Cer 41:0;O3

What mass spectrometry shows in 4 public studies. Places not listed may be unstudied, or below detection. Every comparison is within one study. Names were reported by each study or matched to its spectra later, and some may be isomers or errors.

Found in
blood plasma (Homo sapiens)	1 study
umbilical cord blood plasma (Homo sapiens)	1 study
cord blood plasma (Homo sapiens)	1 study
A375 cells (Homo sapiens)	1 study
MIA PaCa-2 cells (Homo sapiens)	1 study
liver (Mus musculus)	1 study

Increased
maternal blood plasma from pregnant women; delivery vs first trimester: 1.6-fold (n=56)

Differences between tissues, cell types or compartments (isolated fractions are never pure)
Homo sapiens; cord blood vs first trimester maternal plasma: 1.6-fold lower (n=44)